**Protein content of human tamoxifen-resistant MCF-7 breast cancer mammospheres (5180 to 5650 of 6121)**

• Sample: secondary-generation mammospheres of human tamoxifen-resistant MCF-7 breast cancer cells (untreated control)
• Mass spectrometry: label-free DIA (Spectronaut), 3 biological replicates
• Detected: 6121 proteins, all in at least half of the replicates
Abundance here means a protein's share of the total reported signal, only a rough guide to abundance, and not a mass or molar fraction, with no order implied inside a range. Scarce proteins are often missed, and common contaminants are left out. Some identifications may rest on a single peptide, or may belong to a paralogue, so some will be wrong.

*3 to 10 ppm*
symbol,description
AAK1,AP2-associated protein kinase 1
AATK,Serine/threonine-protein kinase LMTK1
ABCA3,Phospholipid-transporting ATPase ABCA3
ABCC4,ATP-binding cassette sub-family C member 4
ABITRAM,Protein Abitram
ABL2,Tyrosine-protein kinase ABL2
ACAD10,Acyl-CoA dehydrogenase family member 10
ACADS,"Short-chain specific acyl-CoA dehydrogenase, mitochondrial"
ACOT2,"Acyl-coenzyme A thioesterase 2, mitochondrial"
ADCY9,Adenylate cyclase type 9
AFAP1,Actin filament-associated protein 1
AGR3,Anterior gradient protein 3
ALS2,Alsin
AMZ2,Archaemetzincin-2
ANKIB1,Ankyrin repeat and IBR domain-containing protein 1
ANKRD16,Ankyrin repeat domain-containing protein 16
ANKRD35,Ankyrin repeat domain-containing protein 35
ANKS6,Ankyrin repeat and SAM domain-containing protein 6
ANXA1,Annexin A1
AP1M2,AP-1 complex subunit mu-2
ARHGAP19,Rho GTPase-activating protein 19
ARHGEF17,Rho guanine nucleotide exchange factor 17
ASB3,Ankyrin repeat and SOCS box protein 3
ATF7,Cyclic AMP-dependent transcription factor ATF-7
ATP8B2,Phospholipid-transporting ATPase ID
ATXN7L2,Ataxin-7-like protein 2
AVL9,Late secretory pathway protein AVL9 homolog
B3GALT5,"Beta-1,3-galactosyltransferase 5"
BAZ2A,Bromodomain adjacent to zinc finger domain protein 2A
BCL2,Apoptosis regulator Bcl-2
BCL3,B-cell lymphoma 3 protein
BCL9,B-cell CLL/lymphoma 9 protein
BICDL2,BICD family-like cargo adapter 2
BIN3,Bridging integrator 3
BIRC5,Baculoviral IAP repeat-containing protein 5
BRD1,Bromodomain-containing protein 1
C1orf21,Uncharacterized protein C1orf21
C1orf226,Uncharacterized protein C1orf226
C3,Complement C3
C6orf120,UPF0669 protein C6orf120
CACNA2D2,Voltage-dependent calcium channel subunit alpha-2/delta-2
CACUL1,CDK2-associated and cullin domain-containing protein 1
CALCOCO1,Calcium-binding and coiled-coil domain-containing protein 1
CAMK1,Calcium/calmodulin-dependent protein kinase type 1
CAMK2G,Calcium/calmodulin-dependent protein kinase type II subunit gamma
CAMKMT,Calmodulin-lysine N-methyltransferase
CAPS,Calcyphosin
CCDC174,Coiled-coil domain-containing protein 174
CCDC61,Centrosomal protein CCDC61
CCM2,Cerebral cavernous malformations 2 protein
CDC37L1,Hsp90 co-chaperone Cdc37-like 1
CDC42EP4,Cdc42 effector protein 4
CDK10,Cyclin-dependent kinase 10
CDK12,Cyclin-dependent kinase 12
CDK18,Cyclin-dependent kinase 18
CDK8,Cyclin-dependent kinase 8
CDYL2,Chromodomain Y-like protein 2
CENPE,Centromere-associated protein E
CENPK,Centromere protein K
CEP250,Centrosome-associated protein CEP250
CEP43,Centrosomal protein 43
CEP78,Centrosomal protein of 78 kDa
CEP85,Centrosomal protein of 85 kDa
CFAP418,Cilia- and flagella-associated protein 418
CHMP4C,Charged multivesicular body protein 4c
CHRM1,Muscarinic acetylcholine receptor M1
CINP,Cyclin-dependent kinase 2-interacting protein
CIT,Citron Rho-interacting kinase
CLASRP,CLK4-associating serine/arginine rich protein
CLDN7,Claudin-7
CLEC16A,Protein CLEC16A
CLK2,Dual specificity protein kinase CLK2
CLNS1A,Methylosome subunit pICln
CLSPN,Claspin
CMSS1,Protein CMSS1
COL12A1,Collagen alpha-1(XII) chain
COL6A1,Collagen alpha-1(VI) chain
CORO2A,Coronin-2A
COX19,Cytochrome c oxidase assembly protein COX19
CPNE2,Copine-2
CPNE4,Copine-4
CRACDL,CRACD-like protein
CSNK1G1,Casein kinase I isoform gamma-1
CTNNAL1,Alpha-catulin
CUL9,Cullin-9
CWC25,Pre-mRNA-splicing factor CWC25 homolog
CWF19L2,CWF19-like protein 2
CXCR4,C-X-C chemokine receptor type 4
CYB5R4,Cytochrome b5 reductase 4
CYP2J2,Cytochrome P450 2J2
DAB2,Disabled homolog 2
DBF4B,Protein DBF4 homolog B
DCLK1,Serine/threonine-protein kinase DCLK1
DDHD2,Triacylglycerol hydrolase DDHD2
DENND1A,DENN domain-containing protein 1A
DMXL1,DmX-like protein 1
DNAAF2,Protein kintoun
DNAH3,Dynein axonemal heavy chain 3
DNAJC12,DnaJ homolog subfamily C member 12
DNAJC25,DnaJ homolog subfamily C member 25
DNAL4,Dynein axonemal light chain 4
DNMT3B,DNA (cytosine-5)-methyltransferase 3B
DOCK1,Dedicator of cytokinesis protein 1
DOCK5,Dedicator of cytokinesis protein 5
DPY19L3,Protein C-mannosyl-transferase DPY19L3
DSTYK,Dual serine/threonine and tyrosine protein kinase
DTWD1,tRNA-uridine aminocarboxypropyltransferase 1
DTX2,Probable E3 ubiquitin-protein ligase DTX2
DUSP4,Dual specificity protein phosphatase 4
DYNC2I1,Cytoplasmic dynein 2 intermediate chain 1
DYNC2LI1,Cytoplasmic dynein 2 light intermediate chain 1
EDRF1,Erythroid differentiation-related factor 1
EFR3B,Protein EFR3 homolog B
EHBP1L1,EH domain-binding protein 1-like protein 1
ELL,RNA polymerase II elongation factor ELL
EOGT,EGF domain-specific O-linked N-acetylglucosamine transferase
EPC2,Enhancer of polycomb homolog 2
EPHX2,Bifunctional epoxide hydrolase 2
EPN3,Epsin-3
ERI3,ERI1 exoribonuclease 3
ESPN,Espin
EXOG,"Nuclease EXOG, mitochondrial"
EZH2,Histone-lysine N-methyltransferase EZH2
FAM117A,Protein FAM117A
FAM200C,Protein FAM200C
FAM89A,Protein FAM89A
FANCA,Fanconi anemia group A protein
FARS2,"Phenylalanine--tRNA ligase, mitochondrial"
FASTKD3,"FAST kinase domain-containing protein 3, mitochondrial"
FBXW5,F-box/WD repeat-containing protein 5
FBXW8,F-box/WD repeat-containing protein 8
FCHO2,F-BAR domain only protein 2
FER,Tyrosine-protein kinase Fer
FGFR4,Fibroblast growth factor receptor 4
FHIP1A,FHF complex subunit HOOK-interacting protein 1A
FHIP1B,FHF complex subunit HOOK-interacting protein 1B
FIRRM,FIGNL1-interacting regulator of recombination and mitosis
FKBPL,FK506-binding protein-like
FLYWCH1,FLYWCH-type zinc finger-containing protein 1
FOXJ2,Forkhead box protein J2
FPGT,Fucose-1-phosphate guanylyltransferase
GALC,Galactocerebrosidase
GARIN5A,Golgi-associated RAB2 interactor protein 5A
GCA,Grancalcin
GCLC,Glutamate--cysteine ligase
GEN1,Flap endonuclease GEN homolog 1
GGACT,Gamma-glutamylaminecyclotransferase
GGNBP2,Gametogenetin-binding protein 2
GGT3P/GGTLC3/GGT1/…,Putative glutathione hydrolase 3 proenzyme
GGT7,Glutathione hydrolase 7
GK2,Glycerol kinase 2
GLS2,"Glutaminase liver isoform, mitochondrial"
GMNN,Geminin
GNA12,Guanine nucleotide-binding protein subunit alpha-12
GPRIN1,G protein-regulated inducer of neurite outgrowth 1
GRB7,Growth factor receptor-bound protein 7
GRSF1,G-rich sequence factor 1
GTF2H1,General transcription factor IIH subunit 1
GUF1,"Translation factor GUF1, mitochondrial"
H3C15,Histone H3.2
HACL1,2-hydroxyacyl-CoA lyase 1
HAUS3,HAUS augmin-like complex subunit 3
HCFC2,Host cell factor 2
HECTD4,Probable E3 ubiquitin-protein ligase HECTD4
HELZ,Probable helicase with zinc finger domain
HEXIM2,Protein HEXIM2
HIGD1A,"HIG1 domain family member 1A, mitochondrial"
HNRNPH1,Heterogeneous nuclear ribonucleoprotein H
HS6ST1,Heparan-sulfate 6-O-sulfotransferase 1
HTRA2,"Serine protease HTRA2, mitochondrial"
IFIH1,Interferon-induced helicase C domain-containing protein 1
IFRD1,Interferon-related developmental regulator 1
IFT20,Intraflagellar transport protein 20 homolog
IMPACT,Protein IMPACT
INPP5J,"Phosphatidylinositol 4,5-bisphosphate 5-phosphatase A"
IP6K1,Inositol hexakisphosphate kinase 1
IQSEC1,Epididymis secretory sperm binding protein
IRF2,Interferon regulatory factor 2
IRF3,Interferon regulatory factor 3
IRF5,Interferon regulatory factor 5
IRF9,Interferon regulatory factor 9
ISG20,Interferon-stimulated gene 20 kDa protein
ISG20L2,Interferon-stimulated 20 kDa exonuclease-like 2
ITFG2,KICSTOR complex protein ITFG2
ITGA6,Integrin alpha-6
JPH1,Junctophilin-1
JPT1,Jupiter microtubule associated homolog 1
KANK1,KN motif and ankyrin repeat domain-containing protein 1
KANK2,KN motif and ankyrin repeat domain-containing protein 2
KBTBD4,Kelch repeat and BTB domain-containing protein 4
KCTD9,BTB/POZ domain-containing protein KCTD9
KDELR2,ER lumen protein-retaining receptor 2
KDM3A,Lysine-specific demethylase 3A
KDM4A,Lysine-specific demethylase 4A
KDM4B,Lysine-specific demethylase 4B
KHNYN,Protein KHNYN
KIAA0930,Uncharacterized protein KIAA0930
KIAA1549,UPF0606 protein KIAA1549
KIAA1671,Uncharacterized protein KIAA1671
KIF18B/KIF18A,Kinesin-like protein KIF18B
KLF16,Krueppel-like factor 16
KLHDC10,Kelch domain-containing protein 10
KLHL26,Kelch-like protein 26
KLRG2,Killer cell lectin-like receptor subfamily G member 2
KNL1,Outer kinetochore KNL1 complex subunit KNL1
KREMEN2,Kremen protein 2
LIMK1,LIM domain kinase 1
LLGL1,Lethal(2) giant larvae protein homolog 1
LRBA,Lipopolysaccharide-responsive and beige-like anchor protein
LRR1,Leucine-rich repeat protein 1
LRRFIP2,Leucine-rich repeat flightless-interacting protein 2
LUZP1,Leucine zipper protein 1
LZTR1,Leucine-zipper-like transcriptional regulator 1
MAP6D1,MAP6 domain-containing protein 1
MAP7D3,MAP7 domain-containing protein 3
MAPK8IP3,C-Jun-amino-terminal kinase-interacting protein 3
MBD4,Methyl-CpG-binding domain protein 4
MBLAC1,Metallo-beta-lactamase domain-containing protein 1
MBTPS1,Membrane-bound transcription factor site-1 protease
MCC,Colorectal mutant cancer protein
MDH1,Cytosolic malate dehydrogenase
MDM4,Protein Mdm4
MGRN1,E3 ubiquitin-protein ligase MGRN1
MICAL1,[F-actin]-monooxygenase MICAL1
MID2,Probable E3 ubiquitin-protein ligase MID2
MINK1,Misshapen-like kinase 1
MLLT6,Protein AF-17
MNT,Max-binding protein MNT
MOCOS,Molybdenum cofactor sulfurase
MPDZ,Multiple PDZ domain protein
MRPS18C,Small ribosomal subunit protein bS18m
MTF2,Metal-response element-binding transcription factor 2
MTFR1L,Mitochondrial fission regulator 1-like
MTG1,Mitochondrial ribosome-associated GTPase 1
MTMR4,"Phosphatidylinositol-3,5-bisphosphate 3-phosphatase MTMR4"
MTNAP1,Mitochondrial nucleoid-associated protein 1
MUC1,Mucin-1
MUC5AC,Mucin-5AC
MVB12B,Multivesicular body subunit 12B
MYL6B,Myosin light chain 6B
MYO5B,Unconventional myosin-Vb
NADSYN1,Glutamine-dependent NAD(+) synthetase
NAGPA,N-acetylglucosamine-1-phosphodiester alpha-N-acetylglucosaminidase
NCOA2,Nuclear receptor coactivator 2
NDRG3,Protein NDRG3
NDST1,Bifunctional heparan sulfate N-deacetylase/N-sulfotransferase 1
NDUFAF6,"NADH dehydrogenase (ubiquinone) complex I, assembly factor 6"
NEPRO,Nucleolus and neural progenitor protein
NFATC1,"Nuclear factor of activated T-cells, cytoplasmic 1"
NFRKB,Nuclear factor related to kappa-B-binding protein
NFX1,Transcriptional repressor NF-X1
NIPBL,Nipped-B-like protein
NISCH,Nischarin
NLRX1,NLR family member X1
NPM1,Nucleophosmin
NPNT,Nephronectin
NPRL2,GATOR1 complex protein NPRL2
NRF1,Nuclear respiratory factor 1
NRP1,Neuropilin-1
NSD2,Histone-lysine N-methyltransferase NSD2
NSD3,Histone-lysine N-methyltransferase NSD3
NSRP1,Nuclear speckle splicing regulatory protein 1
NUDCD2,NudC domain-containing protein 2
NUDT7,Peroxisomal coenzyme A diphosphatase NUDT7
OGFOD2,2-oxoglutarate and iron-dependent oxygenase domain-containing protein 2
OPTN,Optineurin
ORC1,Origin recognition complex subunit 1
P3H3,Prolyl 3-hydroxylase 3
PABPC3,Polyadenylate-binding protein 3
PACC1,Proton-activated chloride channel
PAH,Phenylalanine-4-hydroxylase
PANK1,Pantothenate kinase 1
PANK2,"Pantothenate kinase 2, mitochondrial"
PARD3,Partitioning defective 3 homolog
PATJ,InaD-like protein
PCLO,Protein piccolo
PDCD7,Programmed cell death protein 7
PDE12,"2',5'-phosphodiesterase 12"
PDE8A,"High affinity cAMP-specific and IBMX-insensitive 3',5'-cyclic phosphodiesterase 8A"
PDZD8,PDZ domain-containing protein 8
PEX26,Peroxisome assembly protein 26
PFN1,Profilin-1
PHF20L1,PHD finger protein 20-like protein 1
PHF21A,PHD finger protein 21A
PHF6,PHD finger protein 6
PHIP,PH-interacting protein
PHLDB1,Pleckstrin homology-like domain family B member 1
PIGN,GPI ethanolamine phosphate transferase 1
PIK3CA,"Phosphatidylinositol 4,5-bisphosphate 3-kinase catalytic subunit alpha isoform"
PIKFYVE,1-phosphatidylinositol 3-phosphate 5-kinase
PKP2,Plakophilin-2
PLCD1,"1-phosphatidylinositol 4,5-bisphosphate phosphodiesterase delta-1"
PLEK2,Pleckstrin-2
PLEKHA5,Pleckstrin homology domain-containing family A member 5
PLEKHG4,Puratrophin-1
PLIN2,Perilipin-2
PNISR,Arginine/serine-rich protein PNISR
PNPLA8,Calcium-independent phospholipase A2-gamma
PPDPF,Pancreatic progenitor cell differentiation and proliferation factor
PRELID3B,PRELI domain containing protein 3B
PRKD3,Serine/threonine-protein kinase D3
PROSER2,Proline and serine-rich protein 2
PRPF40B,Pre-mRNA-processing factor 40 homolog B
PRR12,Proline-rich protein 12
PRR14,Proline-rich protein 14
PSMB9,Proteasome subunit beta type-9
PTAR1,Protein prenyltransferase alpha subunit repeat-containing protein 1
PTCD2,"Pentatricopeptide repeat-containing protein 2, mitochondrial"
PTK6,Protein-tyrosine kinase 6
PTPN13,Tyrosine-protein phosphatase non-receptor type 13
PTPRF,Receptor-type tyrosine-protein phosphatase F
PWWP2A,PWWP domain-containing protein 2A
PYROXD1,Pyridine nucleotide-disulfide oxidoreductase domain-containing protein 1
R3HCC1,R3H and coiled-coil domain-containing protein 1
RAB9B,Ras-related protein Rab-9B
RALGPS2,Ras-specific guanine nucleotide-releasing factor RalGPS2
RANBP3,Ran-binding protein 3
RAP1GAP2,Rap1 GTPase-activating protein 2
RAPGEF1,Rap guanine nucleotide exchange factor 1
RB1CC1,RB1-inducible coiled-coil protein 1
RBM6,RNA-binding protein 6
RBM7,RNA-binding protein 7
RC3H1,Roquin-1
RCC1,Regulator of chromosome condensation
REEP1,Receptor expression-enhancing protein
RGPD5,RANBP2-like and GRIP domain-containing protein 5/6
RHBDF2,Inactive rhomboid protein 2
RILP,Rab-interacting lysosomal protein
RILPL1,RILP-like protein 1
RIOK3,Serine/threonine-protein kinase RIO3
RIT1,GTP-binding protein Rit1
RMI1,RecQ-mediated genome instability protein 1
RNF130,E3 ubiquitin-protein ligase RNF130
RNF138,E3 ubiquitin-protein ligase RNF138
RNFT1,E3 ubiquitin-protein ligase RNFT1
RPAP2,Putative RNA polymerase II subunit B1 CTD phosphatase RPAP2
RPS6,40S ribosomal protein S6
RWDD1,RWD domain-containing protein 1
RXYLT1,Ribitol-5-phosphate xylosyltransferase 1
S100A1,Protein S100-A1
S100A4,Protein S100-A4
SCAI,Protein SCAI
SDHAF1,"Succinate dehydrogenase assembly factor 1, mitochondrial"
SEC62,Translocation protein SEC62
SELENOM,Selenoprotein M
SENP2,Sentrin-specific protease 2
SENP8,Sentrin-specific protease 8
SEPTIN3,Neuronal-specific septin-3
SERPINA5,Plasma serine protease inhibitor
SGMS1,Phosphatidylcholine:ceramide cholinephosphotransferase 1
SGSM3,Small G protein signaling modulator 3
SINHCAF,SIN3-HDAC complex-associated factor
SIPA1L1,Signal-induced proliferation-associated 1-like protein 1
SIX4,Homeobox protein SIX4
SIX5,Homeobox protein SIX5
SKA3,Spindle and kinetochore-associated protein 3
SLC22A4,Solute carrier family 22 member 4
SLC23A2,Solute carrier family 23 member 2
SLC25A4,ADP/ATP translocase 1
SLC25A42,Mitochondrial coenzyme A transporter SLC25A42
SLC48A1,Heme transporter HRG1
SLC50A1,Sugar transporter SWEET1
SLC5A8,Sodium-coupled monocarboxylate transporter 1
SLX4IP,Protein SLX4IP
SMG6,Telomerase-binding protein EST1A
SMG7,Nonsense-mediated mRNA decay factor SMG7
SMIM15,Small integral membrane protein 15
SMPD2,Sphingomyelin phosphodiesterase 2
SMUG1,Single-strand selective monofunctional uracil DNA glycosylase
SNAPC1,snRNA-activating protein complex subunit 1
SNRNP48,U11/U12 small nuclear ribonucleoprotein 48 kDa protein
SNUPN,Snurportin-1
SNX33,Sorting nexin-33
SPATA33,Spermatogenesis-associated protein 33
SPECC1L,Cytospin-A
SPIDR,DNA repair-scaffolding protein
SPIN4,Spindlin-4
SRD5A3,Polyprenal reductase
SS18L1,Calcium-responsive transactivator
ST7,"Suppression of tumorigenicity 7, isoform CRA_d"
ST8SIA4,"CMP-N-acetylneuraminate-poly-alpha-2,8-sialyltransferase"
STC1,Stanniocalcin-1
STK11,Serine/threonine-protein kinase STK11
STK38L,Serine/threonine-protein kinase 38-like
STMN1,Stathmin
STXBP4,Syntaxin-binding protein 4
SUPT20H,Transcription factor SPT20 homolog
SWI5,DNA repair protein SWI5 homolog
SYNPO,Synaptopodin
TAF13,Transcription initiation factor TFIID subunit 13
TAF1B,TATA box-binding protein-associated factor RNA polymerase I subunit B
TAF5L,TAF5-like RNA polymerase II p300/CBP-associated factor-associated factor 65 kDa subunit 5L
TANC2,Protein TANC2
TASOR2,Protein TASOR 2
TBC1D24,TBC1 domain family member 24
TBX3,T-box transcription factor TBX3
TCP11X1/TCP11X2,T-complex protein 11-like X-linked protein 1
TEDC1,Tubulin epsilon and delta complex protein 1
TEPSIN,AP-4 complex accessory subunit Tepsin
TFDP1,Transcription factor Dp-1
TFRC,Transferrin receptor protein 1
TGFB1,Transforming growth factor beta-1 proprotein
THRAP3,Thyroid hormone receptor-associated protein 3
TLCD1,TLC domain-containing protein 1
TMCC1,Transmembrane and coiled-coil domains protein 1
TMEM102,Transmembrane protein 102
TMEM184A,Transmembrane protein 184A
TMEM219,Insulin-like growth factor-binding protein 3 receptor
TMEM222,Transmembrane protein 222
TMEM260,Protein O-mannosyl-transferase TMEM260
TMOD2,Tropomodulin-2
TMPPE,Transmembrane protein with metallophosphoesterase domain
TNIK,TRAF2 and NCK-interacting protein kinase
TNK2,Activated CDC42 kinase 1
TNRC6A,Trinucleotide repeat-containing gene 6A protein
TOB1,Protein Tob1
TOMM40L,Mitochondrial import receptor subunit TOM40B
TRAF3IP1,TRAF3-interacting protein 1
TRAPPC8,Trafficking protein particle complex subunit 8
TRIM41,E3 ubiquitin-protein ligase TRIM41
TRIM65,E3 ubiquitin-protein ligase TRIM65
TRIQK,Triple QxxK/R motif-containing protein
TRMT12,tRNA wybutosine-synthesizing protein 2 homolog
TRPC4AP,Short transient receptor potential channel 4-associated protein
TSC1,Hamartin
TUBB4A,Tubulin beta-4A chain
TUBGCP5,Gamma-tubulin complex component 5
TXNRD1,"Thioredoxin reductase 1, cytoplasmic"
UBE3B,Ubiquitin-protein ligase E3B
UHRF2,E3 ubiquitin-protein ligase UHRF2
ULBP2,UL16-binding protein 2
UNK,RING finger protein unkempt homolog
URGCP,Up-regulator of cell proliferation
USP12,Ubiquitin carboxyl-terminal hydrolase 12
USP22,Ubiquitin carboxyl-terminal hydrolase 22
USP38,Ubiquitin carboxyl-terminal hydrolase 38
USP46,Ubiquitin carboxyl-terminal hydrolase 46
USP53,Ubiquitin carboxyl-terminal hydrolase 53
VDR,Vitamin D3 receptor
VPS26C,Vacuolar protein sorting-associated protein 26C
WASF1,Actin-binding protein WASF1
WDFY2,WD repeat and FYVE domain-containing protein 2
WDFY4,WD repeat- and FYVE domain-containing protein 4
WDR59,GATOR2 complex protein WDR59
WDR91,WD repeat-containing protein 91
WIPF2,WAS/WASL-interacting protein family member 2
XBP1,X-box-binding protein 1
ZBED1,E3 SUMO-protein ligase ZBED1
ZBTB21,Zinc finger and BTB domain-containing protein 21
ZC3H14,Zinc finger CCCH domain-containing protein 14
ZC3H7A,Zinc finger CCCH domain-containing protein 7A
ZDHHC17,Palmitoyltransferase ZDHHC17
ZDHHC3,Palmitoyltransferase
ZER1,Protein zer-1 homolog
ZFAND3,AN1-type zinc finger protein 3
ZFC3H1,Zinc finger C3H1 domain-containing protein
ZFHX3,Zinc finger homeobox protein 3
ZFP64,Zinc finger protein 64
ZMYND11,Zinc finger MYND domain-containing protein 11
ZNF121,Zinc finger protein 121
ZNF143,Zinc finger protein 143
ZNF185,Zinc finger protein 185
ZNF3,Zinc finger protein 3
ZNF318,Zinc finger protein 318
ZNF460,Zinc finger protein 460
ZNF581,Zinc finger protein 581
ZNF629,Zinc finger protein 629
ZNF654,Zinc finger protein 654
ZNF800,Zinc finger protein 800
ZNFX1,NFX1-type zinc finger-containing protein 1
ZYG11B,Protein zyg-11 homolog B